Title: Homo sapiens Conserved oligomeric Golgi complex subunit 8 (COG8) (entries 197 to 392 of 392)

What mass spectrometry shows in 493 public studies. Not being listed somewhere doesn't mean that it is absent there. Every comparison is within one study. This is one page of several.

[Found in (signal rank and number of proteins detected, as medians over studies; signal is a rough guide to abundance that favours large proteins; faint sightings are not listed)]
1BR3-hTERT cells; rank 3900 of 7400 (1 study)
MDA-MB-468 cells; rank 3700 of 6700 (3 studies, 3600 to 4300)
prostate cancer cells; rank 4100 of 8400 (2 studies, 3700 to 4500)
pelvis bone marrow; rank 3400 of 5500 (1 study)
iPSC-derived microglia; rank 3700 of 6700 (2 studies)
MIA PaCa-2 cells; rank 3800 of 7000 (3 studies, 3400 to 4300)
lung tumor; rank 3800 of 6800 (2 studies, 3100 to 4500)
PSN1 cells; rank 4300 of 8900 (1 study)
VCaP cells; rank 3800 of 7100 (1 study)
liver; rank 3300 of 5300 (5 studies, 2500 to 3800)
trophectoderm-like cells; rank 4200 of 8600 (1 study)
Caco-2 cells (Homo sapiens with Severe acute respiratory syndrome coronavirus 2); rank 3600 of 6300 (2 studies, 3100 to 4200)
nasal epithelium ALI culture; rank 3000 of 4300 (1 study)
RKO cells; rank 3800 of 7000 (5 studies, 3400 to 4700)
A549 cells; rank 3900 of 7400 (16 studies, middle half 3600 to 4300)
SUM159PT cells; rank 3700 of 6400 (3 studies, 3600 to 4000)
THP-1 macrophages; rank 3400 of 5600 (1 study)
PC-3 cells; rank 3800 of 6900 (5 studies, 2300 to 4600)
cerebral organoids; rank 4000 of 7500 (3 studies, 3900 to 4200)
T cells; rank 3300 of 5100 (1 study)
MDA-MB-231-LM2 cells; rank 3500 of 5600 (1 study)
monocyte-derived macrophages; rank 3500 of 5800 (2 studies, 3100 to 4000)
HCT116 cells; rank 3800 of 6700 (16 studies, middle half 3500 to 4000)
1321N1 cells; rank 4800 of 11000 (1 study)
OECM-1 cells; rank 3800 of 6700 (1 study)
BLM cells; rank 4100 of 7700 (1 study)
peripheral blood mononuclear cells; rank 3700 of 6300 (1 study)
gastric cancer cell lines; rank 4000 of 7500 (1 study)
BJ-5ta cells; rank 3800 of 6400 (1 study)
HFFF-TERT fibroblasts (Homo sapiens with Human betaherpesvirus 5); rank 4100 of 7800 (1 study)
HEK293 cells; rank 4000 of 7200 (24 studies, middle half 3500 to 4600)
Huh7 cells; rank 4100 of 7500 (8 studies, middle half 3400 to 4400)
K562 cells; rank 4000 of 7300 (13 studies, middle half 3400 to 4300)
MV4-11 cells; rank 4000 of 7400 (3 studies, 3800 to 4800)
craniopharyngioma; rank 3400 of 5300 (1 study)
iPSC-derived neural cells; rank 4300 of 8300 (1 study)
QBI-293 cells; rank 3900 of 7000 (1 study)
iPSC-derived neurons; rank 4300 of 8100 (3 studies, 3200 to 4500)
cultured adipocytes; rank 3700 of 6000 (1 study)
pancreatic tumor; rank 4300 of 8200 (2 studies, 3500 to 5100)
bronchial epithelial cells; rank 3500 of 5500 (1 study)
exocrine pancreas parenchyma; rank 3700 of 5900 (1 study)
hepatic stellate cells; rank 3800 of 6400 (1 study)
U937 cells; rank 4000 of 6800 (2 studies, 3500 to 4400)
THP-1 cells; rank 3800 of 6100 (4 studies, 1400 to 4200)
HUVEC; rank 4200 of 7500 (4 studies, 3400 to 4700)
Calu-3 cells; rank 4200 of 7400 (2 studies, 3900 to 4400)
EGI-1 cells; rank 3700 of 5800 (1 study)
GP2d cells; rank 3800 of 6200 (1 study)
iPSC-derived astrocytes (Homo sapiens with JC polyomavirus); rank 4200 of 7600 (1 study)
SNU-C5 cells (Homo sapiens with Escherichia coli); rank 4600 of 9100 (1 study)
astrocytes; rank 3600 of 5600 (1 study)
kidney cortex; rank 3800 of 6200 (1 study)
colorectal tumor; rank 4400 of 8000 (2 studies, 4300 to 4400)
Merkel cell carcinoma xenograft tumor (Homo sapiens with Mus musculus); rank 5000 of 11000 (1 study)
EA.hy926 cells; rank 4300 of 7900 (2 studies, 4000 to 4600)
synovial fibroblasts; rank 3800 of 6000 (1 study)
aortic endothelial cells; rank 4500 of 8600 (1 study)
2-cell embryo; rank 3800 of 6100 (1 study)
CD4+ T cells; rank 4300 of 7700 (2 studies, 3900 to 4700)
GAMG cells; rank 4100 of 7000 (2 studies, 4000 to 4100)
iPSC-derived midbrain progenitor cells; rank 4000 of 6700 (1 study)
embryonic stem cells; rank 4400 of 8100 (4 studies, 3200 to 5400)
neural progenitor cells; rank 4200 of 7500 (2 studies, 4100 to 4400)
ovarian tumor; rank 4300 of 7700 (2 studies, 3800 to 4800)
astrocytes (Homo sapiens with Severe acute respiratory syndrome coronavirus 2); rank 3700 of 5600 (1 study)
germinal vesicle oocytes; rank 3800 of 6000 (1 study)
astrocytes (Homo sapiens with Human immunodeficiency virus 1 with Severe acute respiratory syndrome coronavirus 2); rank 3700 of 5600 (1 study)
U2OS cells; rank 4300 of 7700 (6 studies, 3800 to 4900)
breast; rank 3800 of 5900 (1 study)
tumor pericytes; rank 3700 of 5600 (1 study)
liver metastasis; rank 4200 of 7000 (1 study)
prefrontal cortex; rank 4600 of 8500 (1 study)
differentiated neural progenitor cells; rank 3900 of 5900 (1 study)
liver endothelial cells; rank 4600 of 8400 (1 study)
HAP1 cells; rank 4300 of 7400 (6 studies, 2600 to 5400)
fibroblasts; rank 4100 of 6800 (3 studies, 2700 to 5200)
pericytes (Homo sapiens with Human immunodeficiency virus 1 with Severe acute respiratory syndrome coronavirus 2); rank 4100 of 6500 (1 study)
leukemic stem/progenitor cells; rank 4400 of 7800 (1 study)
HMC3 cells; rank 4500 of 8200 (1 study)
pluripotent stem cells; rank 3800 of 5600 (1 study)
Calu-3 cells (Homo sapiens with Severe acute respiratory syndrome coronavirus 2); rank 4400 of 7400 (3 studies, 3900 to 4500)
SNU-C5 cells; rank 4500 of 8000 (1 study)
colon cancer cells; rank 4000 of 6100 (1 study)
NCI-H1975 cells; rank 4500 of 7900 (1 study)
cardiac endothelial cells; rank 4600 of 8400 (1 study)
AsPC-1 cells; rank 4100 of 6700 (1 study)
vertebra bone marrow; rank 3700 of 5400 (1 study)
interventricular septum; rank 3700 of 5400 (1 study)
HMy2.C1R cells; rank 4500 of 7700 (1 study)
iPSC-derived neuronal cells; rank 4400 of 7600 (1 study)
MRC-5 cells; rank 3900 of 5900 (1 study)
MOLT-4 cells; rank 4000 of 6100 (1 study)
OVCAR-3 cells; rank 4800 of 8700 (2 studies, 4500 to 5100)
microglia; rank 4400 of 7200 (1 study)
pericytes (Homo sapiens with Severe acute respiratory syndrome coronavirus 2); rank 4200 of 6500 (1 study)
SK-MEL-2 cells; rank 4200 of 6600 (1 study)
brain; rank 4100 of 6300 (1 study)
fibroblasts (Homo sapiens with Human betaherpesvirus 5); rank 4300 of 6900 (1 study)
iPSC-derived astrocytes; rank 4300 of 6900 (2 studies, 3800 to 4800)
H1299 cells; rank 4500 of 7500 (2 studies, 4100 to 4900)
KM12 cells; rank 4300 of 6700 (1 study)
MRC-5 cells (Homo sapiens with Simian adenovirus Y25 with Severe acute respiratory syndrome coronavirus 2); rank 4000 of 5900 (1 study)
blood outgrowth endothelial cells; rank 4800 of 8300 (1 study)
brain endothelial cells; rank 4800 of 8500 (1 study)
A549 cells (Homo sapiens with Simian adenovirus Y25 with Severe acute respiratory syndrome coronavirus 2); rank 4200 of 6400 (1 study)
K029A cells; rank 4300 of 6600 (1 study)
dermal microvascular endothelial cells; rank 4300 of 6700 (2 studies, 4100 to 4500)
KBM-7 cells; rank 4600 of 7500 (1 study)
HPAC cells; rank 4100 of 6100 (1 study)
A375R cells; rank 4000 of 5600 (1 study)
LP-1 cells; rank 4700 of 8100 (1 study)
iPSC-derived retinal pigment epithelium; rank 4600 of 7600 (1 study)
LS174T cells; rank 4100 of 6000 (1 study)
colorectal cancer organoids; rank 4200 of 6400 (1 study)
MM.1S cells; rank 4400 of 7000 (3 studies, 2600 to 4600)
T-REx-293 cells; rank 4500 of 7100 (2 studies, 3500 to 5500)
TEX cells; rank 4400 of 6800 (1 study)
VL-17A cells; rank 4200 of 6100 (1 study)
lung endothelial cells; rank 5000 of 8500 (1 study)
synovial membrane; rank 4500 of 7000 (1 study)
foreskin fibroblasts; rank 4600 of 7200 (1 study)
MEG-01 cells; rank 4700 of 7400 (1 study)
skin tumor; rank 4400 of 6500 (1 study)
MEL202 R625G-DEG cells; rank 4900 of 7900 (1 study)
mobilized peripheral blood CD34+ cells; rank 5100 of 8300 (1 study)
HaCaT cells (Homo sapiens with Human alphaherpesvirus 1); rank 4500 of 6600 (1 study)
urothelial cells (Homo sapiens with BK polyomavirus); rank 4800 of 7500 (1 study)
OPM-2 cells; rank 5000 of 8100 (1 study)
iPSC-derived macrophages; rank 5300 of 9100 (1 study)
kidney endothelial cells; rank 5100 of 8500 (1 study)
LM2 cells; rank 4800 of 7400 (1 study)
LPS141 cells; rank 4600 of 6600 (1 study)
urothelial cells; rank 4900 of 7500 (1 study)
PANC-1 cells; rank 5200 of 8400 (3 studies, 3500 to 5500)
cancer cell lines; rank 4700 of 6900 (2 studies, 4500 to 5000)
CD34+ hematopoietic stem/progenitor cells; rank 4800 of 7000 (1 study)
OV231 cells; rank 4900 of 7200 (1 study)
hESC-derived organoids; rank 4900 of 7200 (1 study)
renal proximal tubular epithelial cells (Homo sapiens with BK polyomavirus); rank 5100 of 7500 (1 study)
renal proximal tubular epithelial cells; rank 5100 of 7500 (1 study)
embryoid bodies; rank 5000 of 7200 (1 study)
endothelial colony forming cells; rank 5400 of 8300 (1 study)
mammary xenograft tumor (Homo sapiens with Mus musculus); rank 5500 of 8100 (1 study)

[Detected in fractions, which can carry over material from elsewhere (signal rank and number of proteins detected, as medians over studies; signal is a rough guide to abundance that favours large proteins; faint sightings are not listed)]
IMR-90 cells, insoluble fraction; rank 2000 of 7300 (1 study)

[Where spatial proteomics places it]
cytosol (UniProt gives Golgi); U2OS cells, SGBS preadipocytes, A549 cells

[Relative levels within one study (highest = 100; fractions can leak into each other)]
foreskin fibroblasts 100, embryoid bodies 47, embryonic stem cells 46
foreskin fibroblasts 100, embryoid bodies 57, embryonic stem cells 50
TT cells 100, SU.86.86 cells 72, KYSE-270 cells 63, COR-L24 cells 39
PLC/PRF/5 cells 100, HepG2 cells 100, SNU-387 cells 83, SNU-182 cells 70, down to Hep3B cells 30
MCF7 cells 100, SK-MEL-147 cells 51, NCI-H2030 cells 51, A431 cells 50, down to NCI-H1975 cells 34
PLC/PRF/5 cells 100, HepG2 cells 100, SNU-387 cells 82, SNU-182 cells 70, down to Hep3B cells 30
fractions of neural stem cells: cytosol 100, whole 86, nucleus 16

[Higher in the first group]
triple-negative breast tumor vs matched adjacent non-tumor tissue, in surgically resected breast tissue from patients with triple-negative breast cancer: 2.5× (n=9)
doxycycline-induced EWSR1-ERG knockdown vs untreated, in human EW-3 Ewing sarcoma cells with doxycycline-inducible EWSR1-ERG shRNA: 1.9× (n=3)
heat shock vs control, in crude chromatin fraction of human HEK293 cells: 2.1× (n=3)
heat shock followed by recovery vs control, in crude chromatin fraction of human HEK293 cells: 1.9× (n=3)
HCMV infection (48 h) vs mock, in ZAP knockout cells, in human HFF-1 foreskin fibroblasts: 1.8× (n=4)
day 7 of differentiation vs day 0 iPSCs, in human Ff-I01 iPSCs differentiated into hepatocyte-like cells in 2D culture: 1.4× (n=3)
day 11 of differentiation vs day 0 iPSCs, in human Ff-I01 iPSCs differentiated into hepatocyte-like cells in 2D culture: 1.4× (n=3)
day 13 of differentiation vs day 0 iPSCs, in human Ff-I01 iPSCs differentiated into hepatocyte-like cells in 2D culture: 1.8× (n=3)
day 17 of differentiation vs day 0 iPSCs, in human Ff-I01 iPSCs differentiated into hepatocyte-like cells in 2D culture: 2.2× (n=2)
day 21 of differentiation vs day 0 iPSCs, in human Ff-I01 iPSCs differentiated into hepatocyte-like cells in 2D culture: 1.7× (n=3)
differentiation day 4 (96 h) vs proliferating myoblasts (day -1), in immortalized human KM155C25 skeletal muscle satellite cells: 1.4× (n=3)
hepatocellular carcinoma tumor vs adjacent non-tumor tissue, in liver tissue from patients with hepatocellular carcinoma: 2.6× (n=124)
TGF-β1 (10 days) vs untreated, in human MCF10A cells: 1.4× (n=2)
co-culture with neural progenitor cells vs spheroids alone, in human MCF-7 breast cancer cells FACS-sorted from 3D spheroids: 1.4× (n=4)
radioresistant OE33R vs parental radiosensitive OE33P, in human OE33 oesophageal adenocarcinoma cells: 1.5× (n=4)
RMC-7977 (168 h) vs DMSO, in human PANC-1 pancreatic cancer cells: 1.6× (n=3)
JWJ-01-306 (5 days) vs DMSO, in human pancreatic ductal adenocarcinoma cells: 1.5× (n=3)
day 59 duct-like organoids vs day 13 pancreatic progenitors, in pancreatic cells differentiated in vitro from human embryonic stem cell line HUES8: 1.3× (n=3)
10 µM TBBPA vs DMSO (8 days), in in vitro differentiated human SGBS adipocytes: 1.7× (n=4)
etoposide-resistant WERI-ETOR vs parental WERI-RB1, in human WERI-RB1 retinoblastoma cells: 1.9× (n=5)

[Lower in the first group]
gemcitabine (20 nM, 24 h) vs untreated, in human A375 melanoma cells: 1.5× (n=3)
invasive carcinoma vs FOXJ1-negative epithelium, in laser-microdissected epithelial cells from human fallopian tube lesions and high-grade serous carcinoma: 1.6× (n=6)
40 µM berberine vs DMSO control, in human HCT116 colon cancer cells: quantified only in control (n=3, technical repeats)
hypoxia (1% O2, 1 week) vs normoxia (21% O2), in human HEK293 wild-type cells: 1.5× (n=3)
CerS6-Flag transfection vs empty vector, in human HEK293T cells: 1.8× (n=4)
day 10 vs day 1 of differentiation, with IGF1, in primary human myotubes differentiated in culture from skeletal muscle myoblasts in serum-free medium: 1.5× (n=4)
MZ1-resistant vs parental, in human SUM159 breast cancer cells: 1.8× (n=4)
temozolomide for 6 days vs untreated, in human U251 glioblastoma cells under continuous temozolomide treatment: 1.9× (n=5)
temozolomide for 10 days vs untreated, in human U251 glioblastoma cells under continuous temozolomide treatment: 1.5× (n=5)

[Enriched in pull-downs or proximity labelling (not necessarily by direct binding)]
wild-type envelope pull-down vs control pull-down, in anti-FLAG pull-downs from human Huh7 cells expressing FLAG-tagged dengue virus envelope protein: quantified only in Huh7 WT E (n=3)
E273T envelope pull-down vs control pull-down, in anti-FLAG pull-downs from human Huh7 cells expressing FLAG-tagged dengue virus envelope protein: quantified only in Huh7 E273T (n=3)

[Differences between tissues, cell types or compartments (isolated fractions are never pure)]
late vs early endosomes, infected without amphotericin B, in Homo sapiens A549 cells: 2.2× lower (n=3)
foreskin fibroblasts vs H9 embryonic stem cells, in Homo sapiens: 2.2× higher (n=3)
foreskin fibroblasts vs HS980 embryonic stem cells, in Homo sapiens: 2× higher (n=3)
nuclear fraction vs cytoplasmic fraction, in Homo sapiens HEK293F cells: 1.5× higher (n=4)
HepG2 cells vs PH5CH hepatocytes, in Homo sapiens: 2.1× higher (n=3)
HT-29 cells vs iPSCs, in Homo sapiens: 1.4× higher (n=3)
liver sinusoidal endothelial cells vs hepatocytes, in Homo sapiens: 4.3× higher (n=3)
nucleus vs whole cell input, in human neural stem cells: 5.4× lower (n=4)
nucleus vs cytosol, in human neural stem cells: 6.3× lower (n=4)
fibroblast-like synoviocytes vs mesenchymal stromal cells, in Homo sapiens: 1.8× lower (n=5)

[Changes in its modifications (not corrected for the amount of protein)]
S54 phosphorylation (Q96MW5): USP7 inhibitor (2 h) vs untreated, in human retinal pigment epithelial cells: 1.9× higher (n=3)
S54 phosphorylation (Q96MW5): USP7 inhibitor (4 h) vs untreated, in human retinal pigment epithelial cells: 3× higher (n=2)